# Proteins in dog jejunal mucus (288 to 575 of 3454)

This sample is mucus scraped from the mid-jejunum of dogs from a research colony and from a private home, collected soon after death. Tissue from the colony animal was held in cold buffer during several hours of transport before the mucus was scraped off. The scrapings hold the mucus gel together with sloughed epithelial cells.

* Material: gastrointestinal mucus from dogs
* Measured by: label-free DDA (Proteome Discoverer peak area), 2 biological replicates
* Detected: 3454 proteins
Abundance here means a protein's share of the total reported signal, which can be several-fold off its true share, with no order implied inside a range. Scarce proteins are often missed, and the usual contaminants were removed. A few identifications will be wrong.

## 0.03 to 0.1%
* A0A5F4BSW0 (Uncharacterized protein)
* A0A5F4BVD1 (Uncharacterized protein)
* A0A5F4BWZ1 (Tr-type G domain-containing protein)
* A0A5F4C0Q5 (TPR_REGION domain-containing protein)
* A0A5F4C2K9 (Rab GDP dissociation inhibitor)
* A0A5F4C3W8 (Uncharacterized protein)
* A0A5F4C461 (S5 DRBM domain-containing protein)
* A0A5F4C4I9 (Uncharacterized protein)
* A0A5F4C6D8 (GTP-binding nuclear protein Ran)
* A0A5F4C9T4 (S5 DRBM domain-containing protein)
* A0A5F4CUF9 (Succinate dehydrogenase [ubiquinone] iron-sulfur subunit, mitochondrial)
* A0A5F4CVW0 (OxoGdeHyase_C domain-containing protein)
* A0A5F4CY61 (Uncharacterized protein)
* A0A5F4D296 (Uncharacterized protein)
* A0A5F4DB33 (Uncharacterized protein)
* A0A5K1U997 (Ribosomal_L14e domain-containing protein)
* ABAT (4-aminobutyrate aminotransferase)
* ACADM (Acyl-CoA dehydrogenase medium chain)
* ACAT1 (Acetyl-CoA acetyltransferase 1)
* ACE (Angiotensin-converting enzyme)
* ACE2 (Angiotensin-converting enzyme)
* ACOX1 (Acyl-coenzyme A oxidase)
* ACSF2 (Acyl-CoA synthetase family member 2)
* ACTN3 (Actinin alpha 3)
* ACTR1A (Alpha-centractin)
* ACTR2 (Actin-related protein 2)
* AHCY (Adenosylhomocysteinase)
* AIFM1 (Apoptosis inducing factor mitochondria associated 1)
* AK2 (Adenylate kinase 2, mitochondrial)
* AKR1E2 (Aldo-keto reductase family 1 member E2)
* ALDH1A3 (Aldehyde dehydrogenase 1 family member A3)
* ALDH3A2 (Aldehyde dehydrogenase 3 family member A2)
* ALDOC (Fructose-bisphosphate aldolase)
* ANXA5 (Annexin)
* AOC1 (Amine oxidase)
* ARCN1 (Coatomer subunit delta)
* ARHGDIB (Rho GDP dissociation inhibitor beta)
* ARPC2 (Arp2/3 complex 34 kDa subunit)
* ARPC3 (Actin-related protein 2/3 complex subunit 3)
* ARPC4 (Actin-related protein 2/3 complex subunit 4)
* ARPC5 (Actin-related protein 2/3 complex subunit 5)
* ATP2A1 (Calcium-transporting ATPase)
* ATP2A2 (Calcium-transporting ATPase)
* ATP4A (Sodium/potassium-transporting ATPase subunit alpha)
* ATP5F1C (ATP synthase subunit gamma)
* ATP5O (Mitochondrial ATP synthase subunit OSCP subunit)
* ATP5PB (ATP synthase peripheral stalk-membrane subunit b)
* B2M (Beta-2-microglobulin)
* BPNT1 (3'(2'), 5'-bisphosphate nucleotidase 1)
* C1QBP (Complement C1q binding protein)
* C30H15orf48 (Chromosome 30 C15orf48 homolog)
* CAPZA1 (F-actin-capping protein subunit alpha)
* CAPZA2 (F-actin-capping protein subunit alpha-2)
* CAPZB (F-actin-capping protein subunit beta)
* CAT (Catalase)
* CCT2 (Chaperonin containing TCP1 subunit 2)
* CCT4 (T-complex protein 1 subunit delta)
* CCT8 (Chaperonin containing TCP1 subunit 8)
* CD36 (CD36 molecule)
* CD79A (Uncharacterized protein)
* CDC123 (Cell division cycle 123)
* CDH1 (Cadherin-1)
* CGN (Cingulin)
* CLTCL1 (Clathrin heavy chain)
* CMPK1 (UMP-CMP kinase)
* CNDP1 (Carnosine dipeptidase 1)
* COPA (Coatomer subunit alpha)
* COPB1 (Coatomer subunit beta)
* COPB2 (Coatomer subunit beta')
* COQ10B (Coenzyme Q10B)
* CORO1A (Coronin)
* CORO1B (Coronin)
* COTL1 (Coactosin like F-actin binding protein 1)
* CPA3 (Carboxypeptidase B)
* CPT2 (Carnitine palmitoyltransferase 2)
* CRYL1 (Crystallin lambda 1)
* CTNNA1 (Catenin alpha 1)
* CTNNB1 (Catenin beta-1)
* CYB5A (Cytochrome b5 heme-binding domain-containing protein)
* CYP3A26 (Uncharacterized protein)
* DBI (Acyl-CoA-binding protein)
* DDX17 (DEAD-box helicase 17)
* DDX3X (DEAD-box helicase 3 X-linked)
* DPEP1 (Dipeptidase)
* DYRK1B (Dual specificity tyrosine phosphorylation regulated kinase 1B)
* E2RLZ4 (60S acidic ribosomal protein P0)
* ECHS1 (Enoyl-CoA hydratase, short chain 1)
* EEF1B2 (Eukaryotic translation elongation factor 1 beta 2)
* EEF1D (Eukaryotic translation elongation factor 1 delta)
* EFHD1 (EF-hand domain family member D1)
* EFHD2 (EF-hand domain family member D2)
* EHD1 (EH domain containing 1)
* EHHADH (Enoyl-CoA hydratase and 3-hydroxyacyl CoA dehydrogenase)
* EIF4H (Eukaryotic translation initiation factor 4H)
* ENO2 (Enolase 2)
* ENPP3 (Ectonucleotide pyrophosphatase/phosphodiesterase 3)
* EPPK1 (Uncharacterized protein)
* EPS8L3 (EPS8 like 3)
* ETFB (Electron transfer flavoprotein subunit beta)
* ETHE1 (ETHE1 persulfide dioxygenase)
* FH (Fumarate hydratase)
* FKBP1A (Peptidylprolyl isomerase)
* FLNB (Filamin B)
* GK (Uncharacterized protein)
* GLO1 (Lactoylglutathione lyase)
* GMFB (Glia maturation factor)
* GOT1 (Aspartate aminotransferase)
* GOT2 (Aspartate aminotransferase)
* GPI (Glucose-6-phosphate isomerase)
* GSN (Gelsolin)
* GSTK1 (Glutathione S-transferase kappa)
* HDGF (Heparin binding growth factor)
* HMOX1 (Heme oxygenase)
* HNRNPC (RRM domain-containing protein)
* HNRNPF (Heterogeneous nuclear ribonucleoprotein F)
* HNRNPH2 (Heterogeneous nuclear ribonucleoprotein H2)
* HYOU1 (Hypoxia up-regulated 1)
* IDH2 (Isocitrate dehydrogenase)
* IDH3A (Isocitrate dehydrogenase)
* J9JHW4 (Proteasome endopeptidase complex)
* J9NV90 (Pyruvate kinase)
* J9P8Z3 (ATP synthase subunit d, mitochondrial)
* J9PAU6 (Uncharacterized protein)
* KRT222 (IF rod domain-containing protein)
* L7N0F2 (Ig-like domain-containing protein)
* LMNB1 (Lamin B1)
* LOC102151342 (ATP synthase subunit d, mitochondrial)
* LOC479912 (Uncharacterized protein)
* LOC489851 (Uncharacterized protein)
* LOC610164 (Uncharacterized protein)
* LPCAT3 (Lysophosphatidylcholine acyltransferase 3)
* LRRC59 (Leucine rich repeat containing 59)
* MPP1 (55 kDa erythrocyte membrane protein)
* MPST (Mercaptopyruvate sulfurtransferase)
* MTHFD1 (Methylenetetrahydrofolate dehydrogenase, cyclohydrolase and formyltetrahydrofolate synthetase 1)
* MUC13 (Mucin 13, cell surface associated)
* MUC5B (Mucin 5B, oligomeric mucus/gel-forming)
* MVP (Uncharacterized protein)
* MYH10 (Myosin heavy chain 10)
* MYO1B (Myosin IB)
* MYO7B (Myosin VIIB)
* NACA (Nascent polypeptide associated complex subunit alpha 2)
* NASP (Nuclear autoantigenic sperm protein)
* NCL (Nucleolin)
* NDUFA4 (Uncharacterized protein)
* NDUFS1 (NADH:ubiquinone oxidoreductase core subunit S1)
* NDUFS2 (NADH:ubiquinone oxidoreductase core subunit S2)
* NDUFS3 (NADH:ubiquinone oxidoreductase core subunit S3)
* NEK9 (NIMA related kinase 9)
* NME1 (Nucleoside diphosphate kinase A)
* NME2 (Nucleoside diphosphate kinase)
* NPM1 (Uncharacterized protein)
* OGDH (Transket_pyr domain-containing protein)
* PABPC1 (Polyadenylate-binding protein)
* PABPC4 (Polyadenylate-binding protein)
* PCK1 (Phosphoenolpyruvate carboxykinase 1)
* PCK2 (Phosphoenolpyruvate carboxykinase 2, mitochondrial)
* PDIA4 (Protein disulfide-isomerase A4)
* PFKP (6-phosphofructokinase)
* PGM2 (Phosphoglucomutase 2)
* PHB (Prohibitin)
* PHB2 (Prohibitin)
* PIGR (Uncharacterized protein)
* PLEC (Plectin)
* PLIN3 (Perilipin)
* PRDX3 (Peroxiredoxin)
* PRDX4 (Peroxiredoxin)
* PRDX6 (Peroxiredoxin)
* PSMA1 (Proteasome subunit alpha type)
* PSMA5 (Proteasome subunit alpha type)
* PSMA7 (Proteasome endopeptidase complex)
* PSMA8 (Proteasome subunit alpha type)
* PSMB1 (Proteasome subunit beta)
* PSME2 (Proteasome activator subunit 2)
* PTBP1 (Polypyrimidine tract binding protein 1)
* PTGR1 (Prostaglandin reductase 1)
* PTGR2 (Uncharacterized protein)
* RAB2A (Ras-related protein Rab-2A)
* RAB7A (Ras-related protein Rab-7a)
* RACK1 (Receptor for activated C kinase 1)
* RAN (GTP-binding nuclear protein Ran)
* RAP1A (RAP1A, member of RAS oncogene family)
* RAP1B (RAP1B, member of RAS oncogene family)
* RPL10A (Ribosomal protein)
* RPL13 (60S ribosomal protein L13)
* RPL17-C18orf32 (RPL17-C18orf32 readthrough)
* RPL19 (Ribosomal protein L19)
* RPL3 (Uncharacterized protein)
* RPL6 (60S ribosomal protein L6)
* RPL8 (Ribosomal protein L8)
* RPL9 (Ribosomal protein L9)
* RPLP0 (60S acidic ribosomal protein P0)
* RPLP2 (Uncharacterized protein)
* RPN2 (Dolichyl-diphosphooligosaccharide--protein glycosyltransferase subunit 2)
* RPS17 (40S ribosomal protein S17)
* RPS18 (40S ribosomal protein S18)
* RPS24 (40S ribosomal protein S24)
* RPS25 (40S ribosomal protein S25)
* RPS26 (40S ribosomal protein S26)
* RPS7 (40S ribosomal protein S7)
* S100G (Protein S100)
* SCIN (Scinderin)
* SDHA (Succinate dehydrogenase [ubiquinone] flavoprotein subunit, mitochondrial)
* SEC14L2 (Uncharacterized protein)
* SEC22B (SEC22 homolog B, vesicle trafficking protein (gene/pseudogene))
* SEC23A (Protein transport protein SEC23)
* SEC23B (Protein transport protein SEC23)
* SEC31A (SEC31 homolog A, COPII coat complex component)
* SERPINB1 (Serpin family B member 1)
* SFPQ (Splicing factor proline and glutamine rich)
* SFXN1 (Sidoreflexin)
* SGPL1 (Sphingosine-1-phosphate lyase 1)
* SHMT1 (Serine hydroxymethyltransferase)
* SLC15A1 (Solute carrier family 15 member 1)
* SLC2A5 (Solute carrier family 2 member 5)
* SLC6A19 (Transporter)
* SMIM24 (Small integral membrane protein 24)
* SRSF3 (Serine and arginine rich splicing factor 3)
* SRSF7 (Serine and arginine rich splicing factor 7)
* SSR1 (Translocon-associated protein subunit alpha)
* SUCLG2 (Succinate--CoA ligase)
* SULT1D1 (Sulfotransferase)
* TAX1BP3 (Tax1-binding protein 3)
* TFPT (TCF3 fusion partner)
* TMPO (Thymopoietin)
* TTC38 (Tetratricopeptide repeat domain 38)
* TUFM (Elongation factor Tu)
* TWF1 (Twinfilin actin binding protein 1)
* UBA1 (Ubiquitin like modifier activating enzyme 1)
* UGDH (UDP-glucose 6-dehydrogenase)
* UQCR10 (Ubiquinol-cytochrome c reductase, complex III subunit X)
* UQCRC1 (Ubiquinol-cytochrome c reductase core protein 1)
* UQCRFS1 (Cytochrome b-c1 complex subunit Rieske, mitochondrial)
* WDR1 (WD repeat domain 1)
* XPNPEP2 (X-prolyl aminopeptidase 2)
* YBX1 (Y-box binding protein 1)

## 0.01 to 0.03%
* ABCE1 (ATP binding cassette subfamily E member 1)
* ACO1 (Aconitase 1)
* AHNAK (AHNAK nucleoprotein)
* ANXA6 (Annexin)
* AP1B1 (AP complex subunit beta)
* APRT (Adenine phosphoribosyltransferase)
* BAAT (Bile acid-CoA:amino acid N-acyltransferase)
* BLMH (Bleomycin hydrolase)
* CCT5 (Chaperonin containing TCP1 subunit 5)
* CCT6A (Chaperonin containing TCP1 subunit 6A)
* COPG1 (Coatomer subunit gamma)
* CORO2A (Coronin)
* DDOST (Dolichyl-diphosphooligosaccharide--protein glycosyltransferase 48 kDa subunit)
* DDX5 (Uncharacterized protein)
* DGAT1 (O-acyltransferase)
* DYNC1H1 (Dynein cytoplasmic 1 heavy chain 1)
* E2RJ54 (Uncharacterized protein)
* EIF5A (Eukaryotic translation initiation factor 5A)
* GLOD4 (Glyoxalase domain containing 4)
* GPD2 (Glycerol-3-phosphate dehydrogenase)
* HSPA4 (Heat shock 70 kDa protein 4)
* ILVBL (IlvB acetolactate synthase like)
* IMMT (MICOS complex subunit MIC60)
* J9NZA6 (Uncharacterized protein)
* J9P3Q3 (UBIQUITIN_CONJUGAT_2 domain-containing protein)
* J9P4I5 (Nucleoside diphosphate kinase)
* J9P7Y9 (Uncharacterized protein)
* LAMC1 (Laminin subunit gamma 1)
* LDHB (L-lactate dehydrogenase)
* LOC482600 (ATP synthase subunit d, mitochondrial)
* LOC491817 (Uncharacterized protein)
* MYO6 (Myosin VI)
* NDUFA2 (NADH dehydrogenase [ubiquinone] 1 alpha subcomplex subunit 2)
* NDUFV2 (NADH dehydrogenase [ubiquinone] flavoprotein 2)
* OAT (Ornithine aminotransferase)
* PGD (6-phosphogluconate dehydrogenase, decarboxylating)
* PSMB3 (Proteasome subunit beta)
* PSMB4 (Proteasome subunit beta)
* RARS1 (Arginyl-tRNA synthetase)
* RHOA (Transforming protein RhoA)
* RNPEP (Arginyl aminopeptidase)
* RPL10 (Ribosomal_L16 domain-containing protein)
* RPL12 (60S ribosomal protein L12)
* SAR1A (Secretion associated Ras related GTPase 1A)
* SAR1B (Secretion associated Ras related GTPase 1B)
* SEC24C (SEC24 homolog C, COPII coat complex component)
* SLC3A1 (Solute carrier family 3 member 1)
* SND1 (Staphylococcal nuclease domain-containing protein)
* SUCLA2 (Succinate--CoA ligase)
* SYNCRIP (Synaptotagmin binding cytoplasmic RNA interacting protein)
* TGOLN2 (Uncharacterized protein)
* YBX3 (Y-box binding protein 3)